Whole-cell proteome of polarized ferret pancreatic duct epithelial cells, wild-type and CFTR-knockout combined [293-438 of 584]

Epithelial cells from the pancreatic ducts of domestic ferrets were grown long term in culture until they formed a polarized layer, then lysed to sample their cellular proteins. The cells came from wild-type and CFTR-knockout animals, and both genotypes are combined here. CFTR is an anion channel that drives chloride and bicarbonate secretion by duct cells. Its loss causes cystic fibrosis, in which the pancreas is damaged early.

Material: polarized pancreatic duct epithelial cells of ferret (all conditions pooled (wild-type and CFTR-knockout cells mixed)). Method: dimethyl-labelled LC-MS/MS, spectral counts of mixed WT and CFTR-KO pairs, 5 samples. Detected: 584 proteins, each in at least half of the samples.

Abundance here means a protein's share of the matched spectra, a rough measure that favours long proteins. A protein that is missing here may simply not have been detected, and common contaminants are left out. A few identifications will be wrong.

{"gene or accession": "LOC101687998", "protein name": "histone H2A type 3", "abundance (ppm)": 710, "found in": "3/5"}
{"gene or accession": "EHD2", "protein name": "EH domain-containing protein 2", "abundance (ppm)": 710, "found in": "4/5"}
{"gene or accession": "FASN", "protein name": "fatty acid synthase", "abundance (ppm)": 700, "found in": "4/5"}
{"gene or accession": "WDR1", "protein name": "WD repeat-containing protein 1", "abundance (ppm)": 700, "found in": "5/5"}
{"gene or accession": "BCAT1", "protein name": "branched-chain-amino-acid aminotransferase, cytosolic isoform X1", "abundance (ppm)": 700, "found in": "5/5"}
{"gene or accession": "DLAT", "protein name": "dihydrolipoyllysine-residue acetyltransferase component of pyruvate dehydrogenase complex, mitochondrial", "abundance (ppm)": 700, "found in": "5/5"}
{"gene or accession": "ATP5F1", "protein name": "ATP synthase F(0) complex subunit B1, mitochondrial", "abundance (ppm)": 700, "found in": "4/5"}
{"gene or accession": "LOC101693176", "protein name": "NADH-cytochrome b5 reductase 3", "abundance (ppm)": 700, "found in": "4/5"}
{"gene or accession": "NAGA", "protein name": "alpha-N-acetylgalactosaminidase isoform X1", "abundance (ppm)": 690, "found in": "4/5"}
{"gene or accession": "ATP5D", "protein name": "ATP synthase subunit delta, mitochondrial", "abundance (ppm)": 690, "found in": "5/5"}
{"gene or accession": "NAGK", "protein name": "N-acetyl-D-glucosamine kinase isoform X1", "abundance (ppm)": 680, "found in": "5/5"}
{"gene or accession": "PSMA7", "protein name": "proteasome subunit alpha type-7", "abundance (ppm)": 680, "found in": "5/5"}
{"gene or accession": "PLS3", "protein name": "plastin-3 isoform X2", "abundance (ppm)": 670, "found in": "4/5"}
{"gene or accession": "PPP1CB", "protein name": "serine/threonine-protein phosphatase PP1-beta catalytic subunit", "abundance (ppm)": 670, "found in": "3/5"}
{"gene or accession": "EEF1G", "protein name": "elongation factor 1-gamma", "abundance (ppm)": 670, "found in": "5/5"}
{"gene or accession": "LOC101690488", "protein name": "cytochrome c", "abundance (ppm)": 660, "found in": "5/5"}
{"gene or accession": "COPA", "protein name": "coatomer subunit alpha", "abundance (ppm)": 660, "found in": "5/5"}
{"gene or accession": "NDUFS1", "protein name": "NADH-ubiquinone oxidoreductase 75 kDa subunit, mitochondrial", "abundance (ppm)": 660, "found in": "4/5"}
{"gene or accession": "LOC101686372", "protein name": "60S ribosomal protein L30-like", "abundance (ppm)": 660, "found in": "3/5"}
{"gene or accession": "SRSF1", "protein name": "serine/arginine-rich splicing factor 1", "abundance (ppm)": 660, "found in": "5/5"}
{"gene or accession": "RPL18A", "protein name": "60S ribosomal protein L18a", "abundance (ppm)": 650, "found in": "5/5"}
{"gene or accession": "XM_004766289", "protein name": "serum albumin", "abundance (ppm)": 650, "found in": "5/5"}
{"gene or accession": "LOC101676893", "protein name": "translocon-associated protein subunit delta isoform X1", "abundance (ppm)": 640, "found in": "5/5"}
{"gene or accession": "RAC1", "protein name": "ras-related C3 botulinum toxin substrate 1 isoform X1", "abundance (ppm)": 640, "found in": "4/5"}
{"gene or accession": "LOC101689952", "protein name": "40S ribosomal protein S12", "abundance (ppm)": 640, "found in": "5/5"}
{"gene or accession": "ARF4", "protein name": "ADP-ribosylation factor 4", "abundance (ppm)": 640, "found in": "5/5"}
{"gene or accession": "PGLS", "protein name": "6-phosphogluconolactonase", "abundance (ppm)": 640, "found in": "4/5"}
{"gene or accession": "RPN2", "protein name": "dolichyl-diphosphooligosaccharide--protein glycosyltransferase subunit 2", "abundance (ppm)": 640, "found in": "5/5"}
{"gene or accession": "PSMA1", "protein name": "proteasome subunit alpha type-1", "abundance (ppm)": 640, "found in": "4/5"}
{"gene or accession": "PSMD11", "protein name": "26S proteasome non-ATPase regulatory subunit 11", "abundance (ppm)": 630, "found in": "5/5"}
{"gene or accession": "PCBP2", "protein name": "poly(rC)-binding protein 2 isoform X2", "abundance (ppm)": 630, "found in": "5/5"}
{"gene or accession": "NANS", "protein name": "sialic acid synthase isoform X1", "abundance (ppm)": 630, "found in": "4/5"}
{"gene or accession": "HNRNPF", "protein name": "heterogeneous nuclear ribonucleoprotein F", "abundance (ppm)": 630, "found in": "4/5"}
{"gene or accession": "AKR1A1", "protein name": "alcohol dehydrogenase", "abundance (ppm)": 630, "found in": "5/5"}
{"gene or accession": "HSPA4", "protein name": "heat shock 70 kDa protein 4", "abundance (ppm)": 620, "found in": "5/5"}
{"gene or accession": "HNRNPL", "protein name": "heterogeneous nuclear ribonucleoprotein L", "abundance (ppm)": 620, "found in": "4/5"}
{"gene or accession": "PCBP1", "protein name": "poly(rC)-binding protein 1", "abundance (ppm)": 620, "found in": "4/5"}
{"gene or accession": "RBMX", "protein name": "RNA-binding motif protein, X chromosome", "abundance (ppm)": 610, "found in": "3/5"}
{"gene or accession": "LOC101681550", "protein name": "Histone H2A", "abundance (ppm)": 610, "found in": "4/5"}
{"gene or accession": "DECR1", "protein name": "2,4-dienoyl-CoA reductase, mitochondrial isoform X1", "abundance (ppm)": 600, "found in": "4/5"}
{"gene or accession": "HYOU1", "protein name": "hypoxia up-regulated protein 1 isoform X1", "abundance (ppm)": 600, "found in": "5/5"}
{"gene or accession": "LOC101690633", "protein name": "heterogeneous nuclear ribonucleoprotein A3, partial", "abundance (ppm)": 600, "found in": "5/5"}
{"gene or accession": "DDOST", "protein name": "dolichyl-diphosphooligosaccharide--protein glycosyltransferase 48 kDa subunit", "abundance (ppm)": 600, "found in": "5/5"}
{"gene or accession": "CTSB", "protein name": "cathepsin B", "abundance (ppm)": 600, "found in": "5/5"}
{"gene or accession": "RPL22", "protein name": "60S ribosomal protein L22", "abundance (ppm)": 600, "found in": "5/5"}
{"gene or accession": "PDHA1", "protein name": "pyruvate dehydrogenase E1 component subunit alpha, somatic form, mitochondrial", "abundance (ppm)": 600, "found in": "5/5"}
{"gene or accession": "PSMA6", "protein name": "proteasome subunit alpha type-6 isoform X1", "abundance (ppm)": 600, "found in": "5/5"}
{"gene or accession": "GCLM", "protein name": "glutamate--cysteine ligase regulatory subunit", "abundance (ppm)": 590, "found in": "4/5"}
{"gene or accession": "ACAT1", "protein name": "acetyl-CoA acetyltransferase, mitochondrial", "abundance (ppm)": 590, "found in": "4/5"}
{"gene or accession": "BCAP31", "protein name": "B-cell receptor-associated protein 31", "abundance (ppm)": 590, "found in": "5/5"}
{"gene or accession": "ALDH18A1", "protein name": "delta-1-pyrroline-5-carboxylate synthase isoform X3", "abundance (ppm)": 580, "found in": "4/5"}
{"gene or accession": "SUCLA2", "protein name": "succinyl-CoA ligase", "abundance (ppm)": 580, "found in": "4/5"}
{"gene or accession": "RPS9", "protein name": "40S ribosomal protein S9", "abundance (ppm)": 570, "found in": "4/5"}
{"gene or accession": "HSD17B10", "protein name": "3-hydroxyacyl-CoA dehydrogenase type-2", "abundance (ppm)": 570, "found in": "4/5"}
{"gene or accession": "VAT1", "protein name": "synaptic vesicle membrane protein VAT-1 homolog", "abundance (ppm)": 570, "found in": "5/5"}
{"gene or accession": "PPP2R1A", "protein name": "serine/threonine-protein phosphatase 2A 65 kDa regulatory subunit A alpha isoform isoform X2", "abundance (ppm)": 570, "found in": "4/5"}
{"gene or accession": "ATL3", "protein name": "atlastin-3 isoform X1", "abundance (ppm)": 560, "found in": "4/5"}
{"gene or accession": "ERP44", "protein name": "endoplasmic reticulum resident protein 44", "abundance (ppm)": 560, "found in": "5/5"}
{"gene or accession": "LRRC59", "protein name": "leucine-rich repeat-containing protein 59", "abundance (ppm)": 560, "found in": "5/5"}
{"gene or accession": "PAFAH1B2", "protein name": "platelet-activating factor acetylhydrolase IB subunit beta", "abundance (ppm)": 560, "found in": "4/5"}
{"gene or accession": "MYO1C", "protein name": "unconventional myosin-Ic isoform X1", "abundance (ppm)": 560, "found in": "4/5"}
{"gene or accession": "PDCD6IP", "protein name": "programmed cell death 6-interacting protein isoform X1", "abundance (ppm)": 540, "found in": "5/5"}
{"gene or accession": "RPL27A", "protein name": "60S ribosomal protein L27a", "abundance (ppm)": 540, "found in": "5/5"}
{"gene or accession": "EML2", "protein name": "echinoderm microtubule-associated protein-like 2 isoform X1", "abundance (ppm)": 530, "found in": "4/5"}
{"gene or accession": "CPT1A", "protein name": "carnitine O-palmitoyltransferase 1, liver isoform isoform X1", "abundance (ppm)": 530, "found in": "4/5"}
{"gene or accession": "DNPEP", "protein name": "aspartyl aminopeptidase isoform X2", "abundance (ppm)": 530, "found in": "5/5"}
{"gene or accession": "LOC101676954", "protein name": "serine/threonine-protein phosphatase 2A catalytic subunit alpha isoform isoform X6", "abundance (ppm)": 530, "found in": "5/5"}
{"gene or accession": "ATOX1", "protein name": "copper transport protein ATOX1 isoform X1", "abundance (ppm)": 530, "found in": "4/5"}
{"gene or accession": "ACSS2", "protein name": "acetyl-coenzyme A synthetase, cytoplasmic isoform X1", "abundance (ppm)": 530, "found in": "4/5"}
{"gene or accession": "RPS4X", "protein name": "40S ribosomal protein S4, X isoform", "abundance (ppm)": 520, "found in": "3/5"}
{"gene or accession": "ATP5L", "protein name": "ATP synthase subunit g, mitochondrial", "abundance (ppm)": 520, "found in": "4/5"}
{"gene or accession": "PSMD5", "protein name": "26S proteasome non-ATPase regulatory subunit 5", "abundance (ppm)": 520, "found in": "4/5"}
{"gene or accession": "ECH1", "protein name": "delta(3,5)-Delta(2,4)-dienoyl-CoA isomerase, mitochondrial", "abundance (ppm)": 510, "found in": "4/5"}
{"gene or accession": "RPL3", "protein name": "60S ribosomal protein L3", "abundance (ppm)": 510, "found in": "4/5"}
{"gene or accession": "LOC101691223", "protein name": "40S ribosomal protein S13", "abundance (ppm)": 510, "found in": "5/5"}
{"gene or accession": "SULT1C4", "protein name": "sulfotransferase 1C4", "abundance (ppm)": 510, "found in": "4/5"}
{"gene or accession": "HINT2", "protein name": "histidine triad nucleotide-binding protein 2, mitochondrial isoform X1", "abundance (ppm)": 500, "found in": "5/5"}
{"gene or accession": "C1QBP", "protein name": "complement component 1 Q subcomponent-binding protein, mitochondrial", "abundance (ppm)": 490, "found in": "4/5"}
{"gene or accession": "XM_004759758", "protein name": "acyl-CoA-binding protein", "abundance (ppm)": 480, "found in": "5/5"}
{"gene or accession": "DHX9", "protein name": "ATP-dependent RNA helicase A isoform X1", "abundance (ppm)": 470, "found in": "5/5"}
{"gene or accession": "RPS19", "protein name": "40S ribosomal protein S19", "abundance (ppm)": 470, "found in": "5/5"}
{"gene or accession": "LOC106003339", "protein name": "L-xylulose reductase-like", "abundance (ppm)": 470, "found in": "4/5"}
{"gene or accession": "RPL27", "protein name": "60S ribosomal protein L27", "abundance (ppm)": 470, "found in": "5/5"}
{"gene or accession": "LOC101683606", "protein name": "D-dopachrome decarboxylase", "abundance (ppm)": 460, "found in": "5/5"}
{"gene or accession": "NDUFA5", "protein name": "NADH dehydrogenase [ubiquinone] 1 alpha subcomplex subunit 5", "abundance (ppm)": 460, "found in": "4/5"}
{"gene or accession": "TLN1", "protein name": "talin-1 isoform X2", "abundance (ppm)": 460, "found in": "5/5"}
{"gene or accession": "CCAR2", "protein name": "cell cycle and apoptosis regulator protein 2 isoform X1", "abundance (ppm)": 460, "found in": "5/5"}
{"gene or accession": "RPL28", "protein name": "60S ribosomal protein L28", "abundance (ppm)": 460, "found in": "5/5"}
{"gene or accession": "LOC101677535", "protein name": "cytochrome b-c1 complex subunit 9 isoform X1", "abundance (ppm)": 460, "found in": "4/5"}
{"gene or accession": "LOC101689659", "protein name": "cytochrome c oxidase subunit 6B1", "abundance (ppm)": 460, "found in": "4/5"}
{"gene or accession": "ETFDH", "protein name": "electron transfer flavoprotein-ubiquinone oxidoreductase, mitochondrial", "abundance (ppm)": 460, "found in": "4/5"}
{"gene or accession": "PFKL", "protein name": "ATP-dependent 6-phosphofructokinase, liver type", "abundance (ppm)": 460, "found in": "4/5"}
{"gene or accession": "SRSF3", "protein name": "serine/arginine-rich splicing factor 3", "abundance (ppm)": 460, "found in": "5/5"}
{"gene or accession": "NPC1", "protein name": "Niemann-Pick C1 protein", "abundance (ppm)": 460, "found in": "4/5"}
{"gene or accession": "FSCN1", "protein name": "fascin", "abundance (ppm)": 460, "found in": "5/5"}
{"gene or accession": "SLC25A1", "protein name": "tricarboxylate transport protein, mitochondrial", "abundance (ppm)": 460, "found in": "5/5"}
{"gene or accession": "DPYSL2", "protein name": "dihydropyrimidinase-related protein 2 isoform X1", "abundance (ppm)": 460, "found in": "5/5"}
{"gene or accession": "GNB2", "protein name": "guanine nucleotide-binding protein G(I)/G(S)/G(T) subunit beta-2", "abundance (ppm)": 460, "found in": "4/5"}
{"gene or accession": "RRBP1", "protein name": "ribosome-binding protein 1 isoform X2", "abundance (ppm)": 450, "found in": "4/5"}
{"gene or accession": "PGRMC1", "protein name": "membrane-associated progesterone receptor component 1", "abundance (ppm)": 450, "found in": "5/5"}
{"gene or accession": "RPL15", "protein name": "60S ribosomal protein L15", "abundance (ppm)": 450, "found in": "5/5"}
{"gene or accession": "LOC106004654", "protein name": "alpha-aminoadipic semialdehyde synthase, mitochondrial-like", "abundance (ppm)": 450, "found in": "4/5"}
{"gene or accession": "XM_004767363", "protein name": "ferritin light chain", "abundance (ppm)": 450, "found in": "4/5"}
{"gene or accession": "IMMT", "protein name": "MICOS complex subunit MIC60 isoform X1", "abundance (ppm)": 450, "found in": "5/5"}
{"gene or accession": "MPST", "protein name": "3-mercaptopyruvate sulfurtransferase isoform X2", "abundance (ppm)": 450, "found in": "4/5"}
{"gene or accession": "RAB14", "protein name": "ras-related protein Rab-14", "abundance (ppm)": 450, "found in": "5/5"}
{"gene or accession": "NONO", "protein name": "non-POU domain-containing octamer-binding protein", "abundance (ppm)": 450, "found in": "5/5"}
{"gene or accession": "LRPPRC", "protein name": "leucine-rich PPR motif-containing protein, mitochondrial", "abundance (ppm)": 450, "found in": "4/5"}
{"gene or accession": "XM_004781453", "protein name": "purine nucleoside phosphorylase", "abundance (ppm)": 450, "found in": "4/5"}
{"gene or accession": "LOC101688297", "protein name": "histone H2B type 2-E", "abundance (ppm)": 450, "found in": "4/5"}
{"gene or accession": "LOC101670208", "protein name": "ubiquitin-conjugating enzyme E2 N", "abundance (ppm)": 440, "found in": "4/5"}
{"gene or accession": "MGST3", "protein name": "microsomal glutathione S-transferase 3", "abundance (ppm)": 440, "found in": "4/5"}
{"gene or accession": "LOC101694231", "protein name": "60S acidic ribosomal protein P1", "abundance (ppm)": 440, "found in": "5/5"}
{"gene or accession": "IDH3B", "protein name": "isocitrate dehydrogenase", "abundance (ppm)": 440, "found in": "4/5"}
{"gene or accession": "RNH1", "protein name": "ribonuclease inhibitor", "abundance (ppm)": 430, "found in": "3/5"}
{"gene or accession": "XM_004758318", "protein name": "glutathione reductase, mitochondrial", "abundance (ppm)": 430, "found in": "4/5"}
{"gene or accession": "TRAP1", "protein name": "heat shock protein 75 kDa, mitochondrial", "abundance (ppm)": 400, "found in": "4/5"}
{"gene or accession": "LOC101674076", "protein name": "ES1 protein homolog, mitochondrial", "abundance (ppm)": 400, "found in": "4/5"}
{"gene or accession": "SLC25A6", "protein name": "ADP/ATP translocase 3", "abundance (ppm)": 400, "found in": "3/5"}
{"gene or accession": "ERAP1", "protein name": "endoplasmic reticulum aminopeptidase 1 isoform X1", "abundance (ppm)": 400, "found in": "4/5"}
{"gene or accession": "DDX39A", "protein name": "ATP-dependent RNA helicase DDX39A isoform X1", "abundance (ppm)": 400, "found in": "3/5"}
{"gene or accession": "SH3BGRL3", "protein name": "SH3 domain-binding glutamic acid-rich-like protein 3", "abundance (ppm)": 390, "found in": "5/5"}
{"gene or accession": "XM_004775109", "protein name": "clusterin", "abundance (ppm)": 390, "found in": "4/5"}
{"gene or accession": "RTN4", "protein name": "reticulon-4 isoform X1", "abundance (ppm)": 390, "found in": "4/5"}
{"gene or accession": "MYDGF", "protein name": "myeloid-derived growth factor", "abundance (ppm)": 380, "found in": "5/5"}
{"gene or accession": "EEF1D", "protein name": "elongation factor 1-delta isoform X2", "abundance (ppm)": 380, "found in": "4/5"}
{"gene or accession": "ACSL1", "protein name": "long-chain-fatty-acid--CoA ligase 1 isoform X1", "abundance (ppm)": 380, "found in": "4/5"}
{"gene or accession": "ILF3", "protein name": "interleukin enhancer-binding factor 3 isoform X1", "abundance (ppm)": 380, "found in": "4/5"}
{"gene or accession": "ARL6IP5", "protein name": "PRA1 family protein 3", "abundance (ppm)": 380, "found in": "5/5"}
{"gene or accession": "GLOD4", "protein name": "glyoxalase domain-containing protein 4 isoform X1", "abundance (ppm)": 380, "found in": "4/5"}
{"gene or accession": "HIBADH", "protein name": "3-hydroxyisobutyrate dehydrogenase, mitochondrial", "abundance (ppm)": 380, "found in": "5/5"}
{"gene or accession": "IDH2", "protein name": "isocitrate dehydrogenase", "abundance (ppm)": 380, "found in": "5/5"}
{"gene or accession": "XM_004740877", "protein name": "adenylate kinase 2, mitochondrial isoform X1", "abundance (ppm)": 380, "found in": "5/5"}
{"gene or accession": "SFXN1", "protein name": "sideroflexin-1 isoform X2", "abundance (ppm)": 380, "found in": "4/5"}
{"gene or accession": "TUBA4A", "protein name": "tubulin alpha-4A chain", "abundance (ppm)": 370, "found in": "4/5"}
{"gene or accession": "ICAM1", "protein name": "intercellular adhesion molecule 1", "abundance (ppm)": 370, "found in": "5/5"}
{"gene or accession": "RPL31", "protein name": "60S ribosomal protein L31", "abundance (ppm)": 370, "found in": "5/5"}
{"gene or accession": "GARS", "protein name": "glycine--tRNA ligase", "abundance (ppm)": 370, "found in": "5/5"}
{"gene or accession": "ABCD3", "protein name": "ATP-binding cassette sub-family D member 3 isoform X1", "abundance (ppm)": 370, "found in": "4/5"}
{"gene or accession": "REEP5", "protein name": "receptor expression-enhancing protein 5", "abundance (ppm)": 370, "found in": "3/5"}
{"gene or accession": "LETM1", "protein name": "and EF-hand domain-containing protein 1, mitochondrial isoform X1", "abundance (ppm)": 360, "found in": "3/5"}
{"gene or accession": "KPNB1", "protein name": "importin subunit beta-1", "abundance (ppm)": 360, "found in": "5/5"}
{"gene or accession": "ATP6V1B2", "protein name": "V-type proton ATPase subunit B, brain isoform", "abundance (ppm)": 360, "found in": "5/5"}
{"gene or accession": "HNRNPH3", "protein name": "heterogeneous nuclear ribonucleoprotein H3 isoform X1", "abundance (ppm)": 360, "found in": "4/5"}
{"gene or accession": "RPS14", "protein name": "40S ribosomal protein S14", "abundance (ppm)": 360, "found in": "3/5"}
{"gene or accession": "RPS6", "protein name": "40S ribosomal protein S6", "abundance (ppm)": 340, "found in": "4/5"}